**Plasma amino acids after intravenous lysine alpha-oxidase in Aldh7a1-deficient mice**

Lysine alpha-oxidase from Trichoderma viride converts L-lysine to a keto acid, releasing ammonia and hydrogen peroxide. When given intravenously it can deplete circulating lysine. Female Aldh7a1 knockout mice on a 0.9% lysine diet received a single dose of the enzyme or PBS, and plasma was collected 7 hours later.

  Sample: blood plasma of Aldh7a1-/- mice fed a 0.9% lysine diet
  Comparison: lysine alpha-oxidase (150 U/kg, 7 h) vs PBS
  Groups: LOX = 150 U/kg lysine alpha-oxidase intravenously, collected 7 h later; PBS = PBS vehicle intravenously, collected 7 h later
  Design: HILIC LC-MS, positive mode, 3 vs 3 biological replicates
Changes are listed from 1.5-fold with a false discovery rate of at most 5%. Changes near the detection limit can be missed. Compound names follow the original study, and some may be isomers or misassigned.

Of 25 compounds compared, 1 was higher and 9 lower in “LOX” than in “PBS”.

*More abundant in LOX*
  Pipecolic acid; 14x

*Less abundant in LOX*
  Lysine; 600x
  Ornithine; 170x
  6-Oxopipecolic acid; 13x
  Arginine; 11x
  2-Aminoadipic acid; 8.5x
  2-Oxoadipic acid; 7.8x
  Serine; 1.6x
  Methionine; 1.6x
  Asparagine; 1.5x

Plasma lysine is almost fully depleted, and ornithine and arginine also drop strongly, consistent with the enzyme's weaker activity toward other basic amino acids. The lysine catabolites 2-aminoadipic, 2-oxoadipic and 6-oxopipecolic acid fall, while pipecolic acid rises.